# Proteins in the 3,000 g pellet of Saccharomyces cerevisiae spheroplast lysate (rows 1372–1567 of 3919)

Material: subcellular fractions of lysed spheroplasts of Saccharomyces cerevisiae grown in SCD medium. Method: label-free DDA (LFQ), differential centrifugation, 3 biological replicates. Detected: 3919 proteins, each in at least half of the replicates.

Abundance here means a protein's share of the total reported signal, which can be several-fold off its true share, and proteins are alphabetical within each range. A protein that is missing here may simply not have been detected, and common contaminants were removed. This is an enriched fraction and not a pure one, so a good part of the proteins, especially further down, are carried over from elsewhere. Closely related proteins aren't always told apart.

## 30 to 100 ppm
Adenylosuccinate synthetase (ADE12): known location: cytoplasm; NADP-dependent alcohol dehydrogenase 6 (ADH6): known location: cytoplasm and nucleus; Protein AFG1 (AFG1); Altered inheritance of mitochondria protein 18, mitochondrial (AIM18): known location: mitochondrion; Magnesium transporter ALR1 (ALR1): known location: cell membrane; Mannan polymerase II complex ANP1 subunit (ANP1): known location: endoplasmic reticulum and Golgi; Actin-related protein 2/3 complex subunit 3 (ARC18): known location: cytoplasm and cytoskeleton; ADP-ribosylation factor 3 (ARF3): known location: Golgi; Actin-like protein ARP8 (ARP8): known location: nucleus and cytoplasm; Protein AST1 (AST1): known location: cell membrane and membrane raft.
Mitofissin (ATG44): known location: mitochondrion and vacuole; Vacuolar amino acid transporter 3 (AVT3): known location: vacuole; Protein transport protein BET1 (BET1): known location: Golgi and endoplasmic reticulum; BolA-like protein 1 (BOL1): known location: mitochondrion; 5-demethoxyubiquinone hydroxylase, mitochondrial (CAT5): known location: mitochondrion; Cytochrome B pre-mRNA-processing protein 2 (CBP2): known location: mitochondrion; CCA tRNA nucleotidyltransferase, mitochondrial (CCA1): known location: mitochondrion and cytoplasm; T-complex protein 1 subunit zeta (CCT6): known location: cytoplasm; Tyrosine-protein phosphatase CDC14 (CDC14): known location: nucleus and nucleolus; General negative regulator of transcription subunit 1 (CDC39): known location: cytoplasm and nucleus.
Chitin synthase 3 (CHS3): known location: cell membrane and bud neck; Cell wall mannoprotein CIS3 (CIS3): known location: secreted and cell wall; Cytochrome c oxidase assembly factor 1 (COA1): known location: mitochondrion; Coatomer subunit alpha (COP1): known location: cytoplasm and Golgi; Cytochrome c oxidase assembly protein COX20, mitochondrial (COX20): known location: mitochondrion; Congo red hypersensitive protein 1 (CRH1): known location: secreted and cell wall; 2-acyl-1-lysophosphatidylinositol acyltransferase (CST26): known location: lipid droplet; Dihydroxyacetone kinase 1 (DAK1); mRNA-decapping enzyme subunit 1 (DCP1): known location: cytoplasm and p-body; m7GpppN-mRNA hydrolase (DCP2): known location: cytoplasm and p-body.
Vacuolar protein-sorting-associated protein 46 (DID2): known location: endosome membrane and endomembrane system; U3 small nucleolar RNA-associated protein 12 (DIP2): known location: nucleus and nucleolus; Dicarboxylic amino acid permease (DIP5): known location: membrane; DnaJ-like protein 1 (DJP1): known location: cytoplasm; DNA polymerase epsilon subunit D (DPB4): known location: nucleus; Transcription elongation factor S-II (DST1): known location: nucleus; D-aminoacyl-tRNA deacylase (DTD1): known location: cytoplasm; Deoxyhypusine synthase (DYS1); Protein EFR3 (EFR3); Endoplasmic reticulum membrane protein complex subunit 10 (EMC10): known location: endoplasmic reticulum.
Choline/ethanolaminephosphotransferase 1 (EPT1): known location: Golgi; Phosphomevalonate kinase (ERG8): known location: cytoplasm; Protein ERP5 (ERP5): known location: endoplasmic reticulum; ER-derived vesicles protein ERV41 (ERV41): known location: endoplasmic reticulum and Golgi; Enhancer of translation termination 1 (ETT1): known location: nucleus; Purine-cytosine permease FCY2 (FCY2): known location: membrane; Ferric/cupric reductase transmembrane component 1 (FRE1): known location: cell membrane; GPI transamidase component GAA1 (GAA1): known location: endoplasmic reticulum; Translation initiation factor eIF2B subunit gamma (GCD1): known location: cytoplasm and cytosol; eIF-2-alpha kinase activator GCN1 (GCN1): known location: cytoplasm.
Phosphatidylglycerophosphatase GEP4, mitochondrial (GEP4): known location: mitochondrion; Genetic interactor of prohibitin 7, mitochondrial (GEP7): known location: mitochondrion; Glutamine--fructose-6-phosphate aminotransferase [isomerizing] (GFA1); Serine/threonine-protein kinase GIN4 (GIN4): known location: cytoplasm and bud neck; GPI ethanolamine phosphate transferase 3 (GPI13): known location: endoplasmic reticulum; Glucosidase 2 subunit beta (GTB1): known location: endoplasmic reticulum; Glycerol-3-phosphate dehydrogenase, mitochondrial (GUT2): known location: mitochondrion; GTPase-activating protein GYP8 (GYP8); ATP-dependent RNA helicase HCA4 (HCA4): known location: nucleus and nucleolus; Hsp90 co-chaperone HCH1 (HCH1): known location: cytoplasm and nucleus.
Protoporphyrinogen oxidase (HEM14): known location: mitochondrion; Protein HMF1 (HMF1): known location: cytoplasm and nucleus; Hypoxanthine-guanine phosphoribosyltransferase (HPT1): known location: cytoplasm and nucleus; Nuclear polyadenylated RNA-binding protein 4 (HRP1): known location: cytoplasm and nucleus; Isopentenyl-diphosphate delta-isomerase (IDI1): known location: cytoplasm; Elongator complex protein 1 (IKI3): known location: cytoplasm and nucleus; Inclusion body clearance protein IML2 (IML2): known location: cytoplasm and nucleus; Inner membrane assembly complex subunit 17 (INA17): known location: mitochondrion; Myo-inositol transporter 1 (ITR1): known location: cell membrane; Protein JSN1 (JSN1).
Serine/threonine-protein kinase KIN3 (KIN3); Killer toxin-resistance protein 5 (KRE5): known location: endoplasmic reticulum; Probable mannosyltransferase KTR3 (KTR3): known location: membrane; Clathrin adapter accessory protein LAA2 (LAA2): known location: cytoplasmic vesicle and clathrin-coated vesicle; Phospholipid-transporting ATPase accessory subunit LEM3 (LEM3): known location: cell membrane; Lysophosphatidic acid:oleoyl-CoA acyltransferase 1 (LOA1): known location: lipid droplet and endoplasmic reticulum; 60S ribosomal subunit assembly/export protein LOC1 (LOC1): known location: nucleus and nucleolus; LAS seventeen-binding protein 1 (LSB1): known location: cytoplasm and nucleus; L-2-aminoadipate reductase (LYS2); Protein MAK16 (MAK16): known location: nucleus.
ATP-dependent RNA helicase MAK5 (MAK5): known location: nucleus and nucleolus; Inner membrane mitoribosome receptor MBA1, mitochondrial (MBA1): known location: mitochondrion; Malonyl CoA-acyl carrier protein transacylase, mitochondrial (MCT1): known location: mitochondrion; ATP-dependent permease MDL2, mitochondrial (MDL2): known location: mitochondrion; TATA-binding protein-associated factor MOT1 (MOT1): known location: mitochondrion and nucleus; RNA-binding protein MRN1 (MRN1): known location: cytoplasm; Small ribosomal subunit protein mS37 (MRP10): known location: mitochondrion; Large ribosomal subunit protein mL54 (MRPL37): known location: mitochondrion; Large ribosomal subunit protein bL33m (MRPL39): known location: mitochondrion; Large ribosomal subunit protein mL53 (MRPL44): known location: mitochondrion.
Small ribosomal subunit protein bS16m (MRPS16): known location: mitochondrion; Mitochondrial RNA-splicing protein MRS1 (MRS1): known location: mitochondrion; Mitochondrial RNA-splicing protein MRS3 (MRS3): known location: mitochondrion; Mitochondrial translation optimization protein 1 (MTO1): known location: mitochondrion; Putative N-terminal acetyltransferase 2 (NAT2): known location: cytoplasm; Nucleolar protein 16 (NOP16): known location: nucleus and nucleolus; Chromatin structure-remodeling complex subunit RSC7 (NPL6): known location: nucleus; Nitrogen permease reactivator protein (NPR1): known location: cytoplasm; Nicotinate phosphoribosyltransferase (NPT1): known location: cytoplasm and nucleus; Protein NRD1 (NRD1): known location: nucleus.
Ribosome biogenesis protein NSA1 (NSA1): known location: nucleus and nucleolus; Lysophospholipase NTE1 (NTE1): known location: endoplasmic reticulum and lipid droplet; Nucleoporin NUP1 (NUP1): known location: nucleus and nuclear pore complex; Methyltransferase OMS1, mitochondrial (OMS1): known location: mitochondrion; Transcriptional repressor OPI1 (OPI1): known location: endoplasmic reticulum and nucleus; Outer spore wall protein 7 (OSW7); Flavin prenyltransferase PAD1, mitochondrial (PAD1): known location: mitochondrion; Protease B inhibitor 2 (PBI2): known location: cytoplasm; Protein PBP4 (PBP4): known location: cytoplasm and nucleus; Pyridoxamine 5'-phosphate oxidase (PDX3): known location: mitochondrion.
Glutamyl-tRNA(Gln) amidotransferase subunit B, mitochondrial (PET112): known location: mitochondrion; Low-affinity phosphate transporter PHO90 (PHO90): known location: membrane; Mitochondrial phosphate carrier protein 2 (PIC2): known location: mitochondrion; Proteasome subunit beta type-4 (PRE1): known location: cytoplasm and nucleus; Proteasome subunit beta type-1 (PRE3): known location: cytoplasm and nucleus; Proteasome subunit beta type-6 (PRE7): known location: cytoplasm and nucleus; Pre-mRNA-splicing factor 6 (PRP6): known location: nucleus; Protein PSP2 (PSP2): known location: cytoplasm and p-body; Proteasome subunit alpha type-5 (PUP2): known location: cytoplasm and nucleus; tRNA pseudouridine synthase 4 (PUS4): known location: nucleus and mitochondrion.
Periodic tryptophan protein 2 (PWP2): known location: nucleus and nucleolus; Peroxisomal protein 2 (PXP2): known location: peroxisome and cytoplasm; UV excision repair protein RAD23 (RAD23): known location: nucleus and cytoplasm; DNA polymerase eta (RAD30): known location: nucleus; DNA-binding protein RAP1 (RAP1): known location: nucleus and chromosome; Rhomboid-type serine protease 2 (RBD2): known location: Golgi; Coatomer subunit delta (RET2): known location: cytoplasm and Golgi; Coatomer subunit zeta (RET3): known location: cytoplasm and Golgi; Protein RFS1 (RFS1): known location: cytoplasm and membrane raft; DNA-directed RNA polymerase I subunit RPA12 (RPA12): known location: nucleus and nucleolus.
DNA-directed RNA polymerase II subunit RPB11 (RPB11): known location: nucleus; DNA-directed RNA polymerase II subunit RPB4 (RPB4): known location: nucleus and cytoplasm; Ribonuclease P protein component, mitochondrial (RPM2): known location: mitochondrion; Ubiquitin carboxyl-terminal hydrolase RPN11 (RPN11); 26S proteasome regulatory subunit 4 homolog (RPT2): known location: cytoplasm and nucleus; 26S proteasome regulatory subunit 6B homolog (RPT3): known location: cytoplasm and nucleus; 26S proteasome subunit RPT4 (RPT4); Ribosomal RNA-processing protein 9 (RRP9): known location: nucleus and nucleolus; Chromatin structure-remodeling complex subunit RSC4 (RSC4): known location: nucleus; Reduced viability upon starvation protein 161 (RVS161): known location: cytoplasm and cytoskeleton.
Proteasome subunit alpha type-1 (SCL1): known location: cytoplasm and nucleus; Succinate dehydrogenase assembly factor 2, mitochondrial (SDH5): known location: mitochondrion; Coatomer subunit epsilon (SEC28): known location: cytoplasm and Golgi; Eisosome protein SEG1 (SEG1): known location: cell membrane; RNA-binding protein SGN1 (SGN1): known location: cytoplasm; Nucleotide exchange factor SIL1 (SIL1): known location: endoplasmic reticulum; Protein SLF1 (SLF1); Protein SLM4 (SLM4): known location: vacuole; Asparagine--tRNA ligase, mitochondrial (SLM5): known location: mitochondrion; Cell wall assembly regulator SMI1 (SMI1): known location: nucleus.
Protein SNA4 (SNA4): known location: vacuole; 5'-AMP-activated protein kinase subunit gamma (SNF4): known location: nucleus and cytoplasm; 6-phosphogluconolactonase 3 (SOL3): known location: cytoplasm and nucleus; Protein SOP4 (SOP4): known location: endoplasmic reticulum; Spindle pole body component SPC42 (SPC42): known location: nucleus and cytoplasm; TATA-box-binding protein (SPT15): known location: nucleus; Signal recognition particle subunit SRP54 (SRP54): known location: cytoplasm and endoplasmic reticulum; Signal recognition particle subunit SRP72 (SRP72): known location: cytoplasm and endoplasmic reticulum; Ribosome biogenesis protein SSF1 (SSF1): known location: nucleus and nucleolus; Guanine nucleotide-binding protein subunit gamma (STE18): known location: membrane.
Protein SYG1 (SYG1): known location: cell membrane; SAGA complex/transcription factor TFIID complex subunit TAF5 (TAF5): known location: nucleus; SAGA complex/transcription factor TFIID complex subunit TAF9 (TAF9): known location: nucleus; Thiamine transporter (THI7/THI72): known location: membrane; Mitochondrial import inner membrane translocase subunit TIM18 (TIM18): known location: mitochondrion; Translation machinery-associated protein 22 (TMA22): known location: cytoplasm; E3 ubiquitin-protein ligase TOM1 (TOM1): known location: nucleus and nucleolus; Polyamine transporter 1 (TPO1): known location: cell membrane; tRNA ligase (TRL1); Anthranilate synthase component 1 (TRP2).
Tubulin alpha-1 chain (TUB1): known location: cytoplasm and cytoskeleton; Ubiquitin carboxyl-terminal hydrolase 1 (UBP1); E3 ubiquitin-protein ligase UBR2 (UBR2): known location: cytoplasm; UBX domain-containing protein 2 (UBX2): known location: endoplasmic reticulum; UBX domain-containing protein 7 (UBX7): known location: endoplasmic reticulum; Dihydroorotase (URA4); U3 small nucleolar RNA-associated protein 21 (UTP21): known location: nucleus and nucleolus; Vacuolar ATPase assembly protein VMA22 (VMA22); Low affinity vacuolar monovalent cation/H(+) antiporter (VNX1): known location: vacuole; Vacuolar ATPase assembly integral membrane protein VPH2 (VPH2): known location: endoplasmic reticulum.
Verprolin (VRP1): known location: cytoplasm and cytoskeleton; Vacuolar basic amino acid transporter VSB1 (VSB1): known location: vacuole; Growth regulation protein (WHI2); UPF0768 protein YBL029C-A (YBL029C-A): known location: cell membrane; Uncharacterized ABC transporter ATP-binding protein YDR061W (YDR061W): known location: mitochondrion; Uncharacterized protein YGL082W (YGL082W): known location: cytoplasm and nucleus; Uncharacterized membrane protein YGL140C (YGL140C): known location: membrane; Probable transcriptional regulatory protein HAH1 (YGR021W): known location: mitochondrion; Putative uncharacterized protein YHR045W (YHR045W): known location: membrane; Uncharacterized protein YKL063C (YKL063C).
Uncharacterized protein YLR361C-A (YLR361C-A); Uncharacterized membrane protein YNL320W (YNL320W): known location: mitochondrion; Uncharacterized protein YOR342C (YOR342C): known location: cytoplasm and nucleus; Lipid droplet-associated triacylglycerol lipase (YPR147C): known location: lipid droplet and membrane; ADP-ribose pyrophosphatase (YSA1); Glucose-6-phosphate 1-dehydrogenase (ZWF1).